## Proximity partners of the KCNK3 potassium channel in human cultured cells by TurboID biotin labelling [1-133 of 267]

KCNK3 encodes TASK-1, a two-pore-domain, acid-sensitive potassium channel that helps set the resting membrane potential of pulmonary artery smooth muscle and endothelial cells; loss-of-function variants are linked to pulmonary arterial hypertension. Here the channel was fused to TurboID, an engineered biotin ligase that tags proteins within a few nanometres of the bait with biotin. Biotinylated proteins were captured on streptavidin and compared with pull-downs from cells expressing TurboID-YFP or an empty vector, so enriched proteins are candidate neighbours of KCNK3 rather than a measure of total cell content.

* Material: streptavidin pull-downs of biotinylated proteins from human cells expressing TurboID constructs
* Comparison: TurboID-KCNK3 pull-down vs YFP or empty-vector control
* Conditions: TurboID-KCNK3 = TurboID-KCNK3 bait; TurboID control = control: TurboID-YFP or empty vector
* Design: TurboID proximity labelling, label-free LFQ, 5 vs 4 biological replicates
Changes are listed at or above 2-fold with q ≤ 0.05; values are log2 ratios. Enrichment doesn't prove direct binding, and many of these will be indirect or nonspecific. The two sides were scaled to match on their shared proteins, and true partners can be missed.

Of 1257 proteins tested, 267 were enriched.

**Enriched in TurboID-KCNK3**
Gene	Name	Log2 fold change
PSMD1	26S proteasome non-ATPase regulatory subunit 1	+9.2
SRP54	Signal recognition particle subunit SRP54	+8.4
TXNL1	Thioredoxin-like protein 1	+5.7
EMC7	Endoplasmic reticulum membrane protein complex subunit 7	+5.7
MAP1B	Microtubule-associated protein 1B	+5.6
UBAP2L	Ubiquitin-associated protein 2-like	+5.5
EIF4G2	Eukaryotic translation initiation factor 4 gamma 2	+5.2
STIM1	Stromal interaction molecule 1	+5.2
CLCC1	Chloride channel CLIC-like protein 1	+5.0
EPS15	Epidermal growth factor receptor substrate 15	+4.9
ESYT1	Extended synaptotagmin-1	+4.7
CANX	Calnexin	+4.7
EPS15L1	Epidermal growth factor receptor substrate 15-like 1	+4.6
CCDC47	PAT complex subunit CCDC47	+4.5
HMOX2	Heme oxygenase 2	+4.5
ALDH3A2	Aldehyde dehydrogenase family 3 member A2	+4.3
TMPO	Lamina-associated polypeptide 2, isoforms beta/gamma	+4.1
TLN1	Talin-1	+4.1
ANKLE2	Ankyrin repeat and LEM domain-containing protein 2	+4.0
EDC3	Enhancer of mRNA-decapping protein 3	+3.9
SPAG9	C-Jun-amino-terminal kinase-interacting protein 4	+3.8
PSMC1	26S proteasome regulatory subunit 4	+3.7
CCT8	T-complex protein 1 subunit theta	+3.6
MOSPD2	Motile sperm domain-containing protein 2	+3.6
IGBP1	Immunoglobulin-binding protein 1	+3.5
SRPRA	Signal recognition particle receptor subunit alpha	+3.5
PSMC6	26S proteasome regulatory subunit 10B	+3.5
ST13/ST13P5	Hsc70-interacting protein	+3.5
LMAN1	Protein ERGIC-53	+3.4
CKAP4	Cytoskeleton-associated protein 4	+3.4
STX5	Syntaxin-5	+3.4
DSG2	Desmoglein-2	+3.4
ATP6AP1	V-type proton ATPase subunit S1	+3.3
TMF1	TATA element modulatory factor	+3.2
PSMC5	26S proteasome regulatory subunit 8	+3.2
DNAJB1	DnaJ homolog subfamily B member 1	+3.1
VCP	Transitional endoplasmic reticulum ATPase	+3.1
PSMC3	26S proteasome regulatory subunit 6A	+3.1
UPF1	Regulator of nonsense transcripts 1	+3.1
ZC3HAV1	Zinc finger CCCH-type antiviral protein 1	+3.0
SRPRB	Signal recognition particle receptor subunit beta	+3.0
EMD	Emerin	+3.0
MAP4	Microtubule-associated protein 4	+2.9
PAK2	Serine/threonine-protein kinase PAK 2	+2.9
AHNAK	Neuroblast differentiation-associated protein AHNAK	+2.9
PGRMC2	Membrane-associated progesterone receptor component 2	+2.8
SUGT1	Protein SGT1 homolog	+2.8
NUDC	Nuclear migration protein nudC	+2.8
PSMC2	26S proteasome regulatory subunit 7	+2.8
UGGT1	UDP-glucose:glycoprotein glucosyltransferase 1	+2.7
PTCD3	Small ribosomal subunit protein mS39	+2.7
STT3B	Dolichyl-diphosphooligosaccharide--protein glycosyltransferase subunit STT3B	+2.5
TOR1AIP1	Torsin-1A-interacting protein 1	+2.5
CACYBP	Calcyclin-binding protein	+2.5
C1QBP	Complement component 1 Q subcomponent-binding protein, mitochondrial	+2.5
PSMC4	26S proteasome regulatory subunit 6B	+2.5
HSPA8	Heat shock cognate 71 kDa protein	+2.5
FKBP8	Peptidyl-prolyl cis-trans isomerase FKBP8	+2.4
LRRC59	Leucine-rich repeat-containing protein 59	+2.4
TTC4	Tetratricopeptide repeat protein 4	+2.4
DNAJC7	DnaJ homolog subfamily C member 7	+2.4
HSPA6	Heat shock 70 kDa protein 6	+2.4
AGFG1	Arf-GAP domain and FG repeat-containing protein 1	+2.4
SLC3A2	Amino acid transporter heavy chain SLC3A2	+2.3
HSPBP1	Hsp70-binding protein 1	+2.3
PIGS	GPI-anchor transamidase component PIGS	+2.3

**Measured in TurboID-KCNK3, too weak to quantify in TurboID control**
Gene name	Description	Replicates detected
KCNK3	Potassium channel subfamily K member 3	5/5
CDKAL1	Threonylcarbamoyladenosine tRNA methylthiotransferase	5/5
CLGN	Calmegin	5/5
CISD2	CDGSH iron-sulfur domain-containing protein 2	5/5
TTC1	Tetratricopeptide repeat protein 1	5/5
UBL4A	Ubiquitin-like protein 4A	5/5
RPAP3	RNA polymerase II-associated protein 3	5/5
MRE11	Double-strand break repair protein MRE11	5/5
PRRC2A	Protein PRRC2A	5/5
CAMLG	Guided entry of tail-anchored proteins factor CAMLG	5/5
PRRC2C	Protein PRRC2C	5/5
DHRS7	Dehydrogenase/reductase SDR family member 7	5/5
GIGYF2	GRB10-interacting GYF protein 2	5/5
TMX1	Thioredoxin-related transmembrane protein 1	5/5
SGTA	Small glutamine-rich tetratricopeptide repeat-containing protein alpha	5/5
TNRC6B	Trinucleotide repeat-containing gene 6B protein	5/5
SYNRG	Synergin gamma	5/5
MMGT1	ER membrane protein complex subunit 5	5/5
PARP16	Protein mono-ADP-ribosyltransferase PARP16	5/5
EIF4B	Eukaryotic translation initiation factor 4B	5/5
PRKCSH	Glucosidase 2 subunit beta	5/5
ATRIP	ATR-interacting protein	4/5
CEP350	Centrosome-associated protein 350	5/5
YTHDF3	YTH domain-containing family protein 3	5/5
PEX14	Peroxisomal membrane protein PEX14	5/5
DDRGK1	DDRGK domain-containing protein 1	5/5
NOMO3/NOMO2	BOS complex subunit NOMO3	5/5
G3BP1	Ras GTPase-activating protein-binding protein 1	5/5
PEX19	Peroxisomal biogenesis factor 19	5/5
LYPLA2	Acyl-protein thioesterase 2	5/5
AUP1	Lipid droplet-regulating VLDL assembly factor AUP1	5/5
BAG3	BAG family molecular chaperone regulator 3	5/5
AFTPH	Aftiphilin	5/5
PIH1D1	PIH1 domain-containing protein 1	5/5
CEP170	Centrosomal protein of 170 kDa	5/5
STEEP1	STING ER exit protein	5/5
LNPK	Endoplasmic reticulum junction formation protein lunapark	5/5
XIAP	E3 ubiquitin-protein ligase XIAP	5/5
PPP6R1	Serine/threonine-protein phosphatase 6 regulatory subunit 1	5/5
LMAN2	Vesicular integral-membrane protein VIP36	5/5
VMA21	Vacuolar ATPase assembly integral membrane protein VMA21	4/5
UBAP2	Ubiquitin-associated protein 2	5/5
SIGMAR1	Sigma non-opioid intracellular receptor 1	4/5
DNAJB4	DnaJ homolog subfamily B member 4	5/5
APBB1	Amyloid beta precursor protein binding family B member 1	5/5
MAVS	Mitochondrial antiviral-signaling protein	5/5
TACC1	Transforming acidic coiled-coil-containing protein 1	5/5
ANKHD1	Ankyrin repeat and KH domain-containing protein 1	5/5
ATP1B3	Sodium/potassium-transporting ATPase subunit beta-3	5/5
ORMDL1/ORMDL3/ORMDL2	ORM1-like protein 1	5/5
DNAJB12	DnaJ homolog subfamily B member 12	5/5
SNAP29	Synaptosomal-associated protein 29	5/5
MAGT1	Dolichyl-diphosphooligosaccharide--protein glycosyltransferase subunit MAGT1	5/5
SQSTM1	Sequestosome-1	5/5
CSTF2	Cleavage stimulation factor subunit 2	5/5
UBQLN2	Ubiquilin-2	5/5
PJA2	E3 ubiquitin-protein ligase Praja-2	5/5
HLA-C	HLA class I histocompatibility antigen, C alpha chain	4/5
PKN1	Serine/threonine-protein kinase N1	5/5
TMEM38B	Trimeric intracellular cation channel type B	5/5
UBXN4	UBX domain-containing protein 4	5/5
ANKRD17	Ankyrin repeat domain-containing protein 17	5/5
DNAJC1	DnaJ homolog subfamily C member 1	5/5
CYP51A1	Lanosterol 14-alpha demethylase	5/5
KPNA3	Importin subunit alpha-4	5/5
VEZT	Vezatin	5/5
HERPUD1	Homocysteine-responsive endoplasmic reticulum-resident ubiquitin-like domain member 1 protein	5/5

Many enriched proteins belong to the machinery that targets and inserts membrane proteins into the endoplasmic reticulum, including SRP54 and its receptor SRPRA, the EMC subunit EMC7, calnexin, CCDC47, and the tail-anchored insertion factors CAMLG and UBL4A. Nuclear-envelope proteins such as TMPO and ANKLE2 fit the same picture, since that membrane is continuous with the ER. The bait is overexpressed, so some of these neighbours, along with the proteasome subunits, probably reflect the channel's biosynthesis and turnover as well as its working partners.